## PSMD9 – 26S proteasome non-ATPase regulatory subunit 9, Macaca fascicularis

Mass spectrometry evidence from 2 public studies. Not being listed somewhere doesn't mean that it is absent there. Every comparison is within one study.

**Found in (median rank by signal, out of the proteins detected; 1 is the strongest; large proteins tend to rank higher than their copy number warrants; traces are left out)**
- spinal cord: no. 1400 of 5200 (1 study)
- cerebral cortex: no. 1700 of 5300 (1 study)

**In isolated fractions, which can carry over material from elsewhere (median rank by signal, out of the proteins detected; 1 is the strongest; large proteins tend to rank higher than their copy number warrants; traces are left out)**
- cerebral cortex, synaptosomes: no. 2100 of 7900 (1 study)